## Caenorhabditis elegans ifet-1 – Translational repressor ifet-1

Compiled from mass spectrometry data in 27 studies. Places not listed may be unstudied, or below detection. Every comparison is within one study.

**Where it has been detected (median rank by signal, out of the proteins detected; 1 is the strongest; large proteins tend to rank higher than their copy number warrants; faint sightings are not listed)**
  gonad: no. 350 of 2500 (1 study)
  germline: no. 240 of 720 (1 study)
  whole animal: no. 650 of 4700 (4 studies, 440 to 900)
  whole organism: no. 650 of 4100 (6 studies, 280 to 1900)
  gravid adult: no. 830 of 3400 (1 study)
  embryo: no. 950 of 1900 (1 study)
  whole body: no. 1900 of 5100 (7 studies, 500 to 2400)
  young adult: no. 2000 of 5200 (2 studies, 700 to 3300)
  adult worm: no. 1300 of 2100 (1 study)
  intestine: no. 1400 of 2200 (1 study)
  dauer larva: no. 1900 of 3100 (1 study)
  L4 larva: no. 2800 of 6000 (1 study)

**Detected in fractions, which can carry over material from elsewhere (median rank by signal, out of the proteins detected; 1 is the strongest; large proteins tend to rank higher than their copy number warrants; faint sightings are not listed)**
  whole animal, polysomes: no. 750 of 2900 (1 study)

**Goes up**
  day 5 vs day 1 of adulthood, wild type, in whole adult C. elegans worms: 1.5× (n=4)
  vhl-1(ok161) mutant vs wild type, in young adult Caenorhabditis elegans worms: 2× (n=3)

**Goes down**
  metformin (100 mM) vs untreated, in wild-type worms, in whole wild-type Caenorhabditis elegans worms grown on E. coli: 1.7× (n=3)

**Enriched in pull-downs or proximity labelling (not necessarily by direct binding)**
  MEG-1::GFP pull-down vs untagged N2 control, in anti-GFP pull-downs from embryos of Caenorhabditis elegans: 4.6× (n=2)
  UV-crosslinked vs non-crosslinked oligo(dT) capture, wild type, in oligo(dT) pull-downs from young adult wild-type Caenorhabditis elegans worms: 16× (n=2)
  UV-crosslinked vs non-crosslinked oligo(dT) capture, vhl-1(ok161) mutant, in oligo(dT) pull-downs from young adult vhl-1(ok161) mutant Caenorhabditis elegans worms: 12× (n=2)

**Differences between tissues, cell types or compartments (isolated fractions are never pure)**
  gonad vs intestine, single-worm tissue, in Caenorhabditis elegans: 15× higher (n=6)
  gonad vs intestine, tissue pooled from five worms, in Caenorhabditis elegans: 8.8× higher (n=4)